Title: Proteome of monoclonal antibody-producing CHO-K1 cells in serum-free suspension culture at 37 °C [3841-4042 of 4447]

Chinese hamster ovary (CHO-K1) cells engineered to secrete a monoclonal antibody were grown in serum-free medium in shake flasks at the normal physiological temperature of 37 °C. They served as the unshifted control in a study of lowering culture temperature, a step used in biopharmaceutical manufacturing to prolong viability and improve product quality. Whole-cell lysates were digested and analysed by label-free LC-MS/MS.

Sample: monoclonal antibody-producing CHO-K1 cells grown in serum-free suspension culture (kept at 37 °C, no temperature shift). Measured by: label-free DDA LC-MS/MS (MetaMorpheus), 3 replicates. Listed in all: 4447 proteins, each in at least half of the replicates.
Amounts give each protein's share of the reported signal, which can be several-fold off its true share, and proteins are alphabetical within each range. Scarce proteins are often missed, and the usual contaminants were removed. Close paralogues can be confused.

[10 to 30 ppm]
* Aagab (Alpha and gamma adaptin binding protein) [G3H8P1]
* Anapc10 (Anaphase-promoting complex subunit 10) [G3H9G3]
* Arfrp1 (ADP-ribosylation factor-related protein 1) [G3HGZ8]
* Arsa (Arylsulfatase A) [G3IH84]
* Atf2 (Cyclic AMP-dependent transcription factor ATF-2) [G3H1V4]
* B4galt7 (Beta-1,4-galactosyltransferase) [G3H161]
* Bcl2l1 (Bcl-2-like protein 1) [G3HEA7]
* Brd3 (Bromodomain containing 3) [G3ID92]
* Ccnh (Cyclin-H) [G3HPP8]
* Ccnt1 (Cyclin-T1) [G3ILA5]
* Cdkn2c (Cyclin dependent kinase inhibitor 2C) [G3GVX9]
* Cers6 (Ceramide synthase 6) [G3GU80]
* Cfap45 (Cilia- and flagella-associated protein 45) [G3H7Z4]
* Cib1 (Calcium and integrin-binding protein 1) [G3IHT6]
* Cnot7 (CCR4-NOT transcription complex subunit 7) [G3GZC4]
* Crbn (Protein cereblon) [G3H338]
* Dynlt3 (Dynein light chain Tctex-type 3) [G3HY85]
* Elof1 (Transcription elongation factor 1 homolog) [G3H692]
* Golga1 (Golgin subfamily A member 1) [G3HZI4]
* Gpalpp1 (GPALPP motifs-containing protein 1) [G3H839]
* Gpatch8 (G patch domain-containing protein 8) [G3HLK6]
* H671_1g2333 (Glutamine synthetase) [G3HLB3]
* H671_8g19531 (Histone-lysine N-trimethyltransferase SMYD5) [G3HYB5]
* I79_000223 (N-acetylgalactosamine-6-sulfatase) [G3GRS9]
* I79_000281 (Malonyl-CoA decarboxylase, mitochondrial) [G3GRY6]
* I79_000354 (ATP-binding cassette sub-family F member 2) [G3GS44]
* I79_000691 (Midasin) [G3GSS3]
* I79_000810 (Nucleolar pre-ribosomal-associated protein 1) [G3GT36]
* I79_000857 (procollagen-proline 3-dioxygenase) [G3GT82]
* I79_000934 (5'(3')-deoxyribonucleotidase, cytosolic type) [G3GTF3]
* I79_000945 (Cerebellar degeneration-related protein 2-like) [G3GTG1]
* I79_001058 (Ring finger protein 135) [G3GTS0]
* I79_001213 (Sin3 histone deacetylase corepressor complex component SDS3) [G3GU62]
* I79_001273 (Protein-serine/threonine kinase) [G3GUB9]
* I79_001388 (Large ribosomal subunit protein mL51) [G3GUM4]
* I79_001595 (Mammalian ependymin-related protein 1) [G3GV64]
* I79_001681 (Guanine nucleotide-binding protein subunit alpha-12) [G3GVE4]
* I79_001736 (Phosphoribosyl pyrophosphate synthase-associated protein 2) [G3GVJ7]
* I79_002521 (Uncharacterized protein) [G3GXM9]
* I79_002526 (Intersectin-2) [G3GXN3]
* I79_002562 (Transmembrane protein 214) [G3GXS0]
* I79_002794 (non-specific serine/threonine protein kinase) [G3GYB9]
* I79_002936 (Leucine-rich repeat-containing protein 41) [G3GYN1]
* I79_003157 (Peptidyl-cysteine S-nitrosylase GAPDH) [G3GZ97]
* I79_003422 (4-hydroxy-2-oxoglutarate aldolase, mitochondrial) [G3GZX4]
* I79_003675 (Myotubularin-related protein 9) [G3H0L3]
* I79_003804 (Vam6/Vps39-like protein) [G3H0Y4]
* I79_003858 (CLIP-associating protein 1) [G3H135]
* I79_004279 (Actin-related protein 2/3 complex subunit 3) [G3H2A8]
* I79_004381 (Mannosyltransferase) [G3H2G8]
* I79_004478 (acid phosphatase) [G3H2Q8]
* I79_004680 (REST corepressor 1) [G3H368]
* I79_005215 (Peptide-N(4)-(N-acetyl-beta-glucosaminyl)asparagine amidase) [G3H4L0]
* I79_005216 (3-oxoacyl-[acyl-carrier-protein] synthase, mitochondrial) [G3H4L1]
* I79_005281 (Nuclear receptor-interacting protein 1) [G3H4S1]
* I79_005321 (Cysteine protease) [G3H4V8]
* I79_005398 (UPF0195 protein FAM96A) [G3H529]
* I79_005404 (Casein kinase I isoform gamma-1) [G3H535]
* I79_005858 (Dedicator of cytokinesis protein 7) [G3H6A4]
* I79_006425 (non-specific serine/threonine protein kinase) [G3H7T4]
* I79_006586 (Cat eye syndrome critical region protein 5-like) [G3H886]
* I79_006747 (Mothers against decapentaplegic homolog) [G3H8N9]
* I79_006776 (Spermatogenesis-associated protein 13) [G3H8R5]
* I79_006846 (E2 ubiquitin-conjugating enzyme) [G3H8Z7]
* I79_006939 (Anoctamin) [G3H973]
* I79_007159 (RING-type E3 ubiquitin transferase) [G3H9S8]
* I79_007295 (AP-1 complex subunit sigma-1A) [G3HA53]
* I79_007323 (Stonin-2) [G3HA77]
* I79_007596 (Solute carrier family 41 member) [G3HAY3]
* I79_007850 (Aurora kinase) [G3HBL6]
* I79_008205 (NADH dehydrogenase [ubiquinone] 1 alpha subcomplex subunit 11) [G3HCJ4]
* I79_008352 (Nuclear factor 1) [G3HCY4]
* I79_008735 (Magnesium transporter) [G3HDW8]
* I79_009041 (Microprocessor complex subunit DGCR8) [G3HEQ0]
* I79_009218 (non-specific serine/threonine protein kinase) [G3HF63]
* I79_009781 (Pre-mRNA-splicing regulator WTAP) [G3HGP3]
* I79_010003 (Zinc finger MIZ domain-containing protein 1) [G3HHA5]
* I79_010598 (Ena/VASP-like protein) [G3HIX0]
* I79_010622 (Leucine-rich repeat-containing protein 1) [G3HIZ0]
* I79_010638 (WW domain-containing oxidoreductase) [G3HJ05]
* I79_010639 (WW domain-containing oxidoreductase) [G3HJ06]
* I79_010735 (Ribosomal protein S6 kinase) [G3HJ94]
* I79_010757 (Delta(3,5)-Delta(2,4)-dienoyl-CoA isomerase, mitochondrial) [G3HJB5]
* I79_010884 (Insulin-like growth factor 2 mRNA-binding protein 1) [G3HJN6]
* I79_010949 (UPF0465 protein C5orf33-like) [G3HJU7]
* I79_010962 (Peptidyl-cysteine S-nitrosylase GAPDH) [G3HJW0]
* I79_011059 (Ribonucleases P/MRP protein subunit POP1) [G3HK43]
* I79_011063 (non-specific serine/threonine protein kinase) [G3HK46]
* I79_011940 (Platelet glycoprotein 4) [G3HMH7]
* I79_012432 (Constitutive coactivator of peroxisome proliferator-activated receptor gamma) [G3HNT8]
* I79_012660 (Vasodilator-stimulated phosphoprotein) [G3HPE8]
* I79_013122 (Nuclear transcription factor Y subunit beta) [G3HQL7]
* I79_013134 (5'-nucleotidase domain-containing protein 3) [G3HQM9]
* I79_013371 (non-specific serine/threonine protein kinase) [G3HRA6]
* I79_013435 (Inversin) [G3HRG6]
* I79_013487 (PAB-dependent poly(A)-specific ribonuclease subunit 2) [G3HRP1]
* I79_013580 (General transcription factor IIH subunit) [G3HRV6]
* I79_013678 (Cytokine-like nuclear factor N-PAC) [G3HS52]
* I79_013743 (Uncharacterized protein KIAA2022) [G3HSB3]
* I79_013838 (Phosphatidylinositol-4-phosphate 5-kinase type-1 gamma) [G3HSK5]
* I79_013976 (Calcium-transporting ATPase) [G3HSX7]
* I79_014720 (Alpha-parvin) [G3HUV2]
* I79_014836 (Cysteine sulfinic acid decarboxylase) [G3HV59]
* I79_015406 (DNA helicase) [G3HWP5]
* I79_015804 (Ribosome-releasing factor 2, mitochondrial) [G3HXN9]
* I79_016143 (Dihydropyrimidinase-related protein 3) [G3HYK6]
* I79_016448 (Heat shock 70 kDa protein 1-like) [G3HZE7]
* I79_016639 (Nucleobindin-1) [G3HZX6]
* I79_017113 (TBC1 domain family member 8B) [G3I167]
* I79_017141 (BMP-2-inducible protein kinase) [G3I191]
* I79_017512 (Phosphodiesterase) [G3I283]
* I79_017593 (Phosphofurin acidic cluster sorting protein 1) [G3I2F1]
* I79_017886 (Cleavage and polyadenylation specificity factor subunit 4) [G3I385]
* I79_018102 (Thrombomodulin) [G3I3T4]
* I79_018597 (protein-serine/threonine phosphatase) [G3I553]
* I79_018763 (Liver carboxylesterase 4) [G3I5L0]
* I79_018905 (DnaJ-like subfamily C member 25) [G3I5Z4]
* I79_018978 (Transferrin receptor protein 2) [G3I666]
* I79_019168 (Peptidyl-cysteine S-nitrosylase GAPDH) [G3I6P1]
* I79_019257 (Histone deacetylase complex subunit SAP130) [G3I6X8]
* I79_019294 (Mediator of RNA polymerase II transcription subunit 25) [G3I713]
* I79_019298 (TBC1 domain family member 17) [G3I717]
* I79_019547 (non-specific serine/threonine protein kinase) [G3I7Q0]
* I79_019619 (Dehydrogenase/reductase SDR family member 13) [G3I7X0]
* I79_019921 (Protocadherin alpha-4) [G3I8P5]
* I79_020089 (Caspase-9) [G3I954]
* I79_020121 (Leucine-rich repeat and calponin-likey domain-containing protein 1) [G3I987]
* I79_020166 (Arginine-glutamic acid dipeptide repeats protein) [G3I9C9]
* I79_020455 (Methyl-CpG-binding domain protein 2) [G3IA39]
* I79_020871 (Protein ariadne-2-like) [G3IB79]
* I79_020872 (RBR-type E3 ubiquitin transferase) [G3IB80]
* I79_021242 (Large ribosomal subunit protein uL16) [G3IC54]
* I79_021309 (Elongation factor 1-alpha 1) [G3ICB6]
* I79_021723 (Transcription initiation factor TFIID subunit 10) [G3IDE5]
* I79_022581 (Selenoprotein F) [G3IFQ8]
* I79_022687 (ADAMTS-like protein 2) [G3IG10]
* I79_022796 (ribonuclease P) [G3IGB3]
* I79_022811 (Zinc transporter 9) [G3IGC7]
* I79_023350 (Elongation factor 1-alpha 1) [G3IHP6]
* I79_023844 (RING-type E3 ubiquitin transferase) [G3IJ14]
* I79_023989 (Trafficking protein particle complex subunit 6B) [G3IJF4]
* I79_024320 (Leucine-rich repeat and WD repeat-containing protein KIAA1239) [G3IKC1]
* I79_024489 (28S ribosomal protein S2, mitochondrial) [G3IKT6]
* I79_024680 (Zinc-binding alcohol dehydrogenase domain-containing protein 2) [G3ILB6]
* I79_024698 (UPF0688 protein C1orf174-like) [G3ILD4]
* I79_024932 (Dynactin subunit 5) [G3IM06]
* I79_024947 (Tripartite motif-containing protein 12) [G3IM17]
* I79_025322 (Rho GTPase-activating protein 18) [G3IN12]
* I79_026208 (Sister chromatid cohesion protein DCC1) [G3IQA4]
* Ilvbl (2-hydroxyacyl-CoA lyase 2) [G3HM53]
* Ints5 (Integrator complex subunit 5) [G3I063]
* Isg20l2 (Interferon-stimulated 20 kDa exonuclease-like 2) [G3HG73]
* Kif16b (Kinesin family member 16B) [G3HTM1]
* Kif3c (Kinesin-like protein) [G3GXQ0]
* Kyat1 (Kynurenine--oxoglutarate transaminase 1) [G3IGZ5]
* Letmd1 (LETM1 domain containing 1) [G3IHH1]
* LOC100755704 (Thioredoxin-like protein) [G3IAA6]
* LOC100757288 (Non-histone chromosomal protein HMG-17) [G3H236]
* LOC100757539 (Histone H2A) [G3I968]
* LOC100760537 (Cytochrome b5 reductase 4) [G3GTC5]
* LOC100765686 (Importin subunit alpha) [G3IK55]
* LOC100771038 (Endothelin-converting enzyme 2) [G3I315]
* Med15 (Mediator of RNA polymerase II transcription subunit 15) [G3HG10]
* Mitd1 (MIT domain-containing protein 1) [G3I701]
* Mrpl54 (Large ribosomal subunit protein mL54) [G3HSK8]
* Mtres1 (Mitochondrial transcription rescue factor 1) [G3GXJ2]
* Naa11 (N-terminal amino-acid N(alpha)-acetyltransferase NatA) [G3I189]
* Naa35 (N-alpha-acetyltransferase 35, NatC auxiliary subunit) [G3IAW2]
* Naa40 (N-alpha-acetyltransferase 40) [G3I871]
* Nek1 (non-specific serine/threonine protein kinase) [G3H3C3]
* Nol12 (Nucleolar protein 12) [G3I4Z9]
* Nt5c2 (Cytosolic purine 5'-nucleotidase) [G3IGI6]
* Nudt9 (ADP-ribose pyrophosphatase, mitochondrial) [G3IGY6]
* Orc2 (Origin recognition complex subunit 2) [Q9JI68]
* Pdrg1 (p53 and DNA damage-regulated protein 1) [G3HEA1]
* Pip5k1a (Phosphatidylinositol 4-phosphate 5-kinase type-1 alpha isoform X1) [G3H2Z6]
* Pla2g15 (Phospholipase A2 group XV) [G3HKV9]
* Pomgnt2 (Protein O-linked-mannose beta-1,4-N-acetylglucosaminyltransferase 2) [G3H976]
* Prmt9 (Protein arginine N-methyltransferase 9 isoform X2) [G3H9A6]
* Psen1 (Presenilin) [G3HNF2]
* Psmc3ip (Homologous-pairing protein 2 homolog) [G3HLX7]
* Ptrhd1 (peptidyl-tRNA hydrolase) [G3GXN8]
* Rab11a (Ras-related protein Rab-11A) [G3I0B0]
* Rp2 (Protein XRP2) [G3IFQ5]
* Sema3b (Semaphorin-3B) [G3H8C9]
* Spg7 (Paraplegin) [G3GRR9]
* Supt4h1 (Transcription elongation factor SPT4) [G3HJ77]
* Tex264 (Testis expressed 264, ER-phagy receptor) [G3H8A4]
* Tfcp2 (Alpha-globin transcription factor CP2) [G3IHH3]
* Thyn1 (Thymocyte nuclear protein 1) [G3GTV8]
* Timm8b (Mitochondrial import inner membrane translocase subunit) [G3H2H8]
* Tmbim6 (Bax inhibitor 1) [G3IFT0]
* Tmem223 (Transmembrane protein) [G3II28]
* Trmt10a (tRNA methyltransferase 10 homolog A) [G3IFT4]
* Usp36 (ubiquitinyl hydrolase 1) [G3H3E7]
* Vamp4 (Vesicle-associated membrane protein 4) [G3GZJ6]
* Vipas39 (Spermatogenesis-defective protein 39 homolog) [G3H639]
* Vps50 (Coiled-coil domain-containing protein 132) [G3GXH9]
* Wars2 (tryptophan--tRNA ligase) [G3I6D0]
* Xdh (Xanthine dehydrogenase/oxidase) [G3I4G1]
* Yipf6 (Protein YIPF) [G3IEA6]
* Zhx1 (Zinc fingers and homeoboxes protein 1) [G3IP36]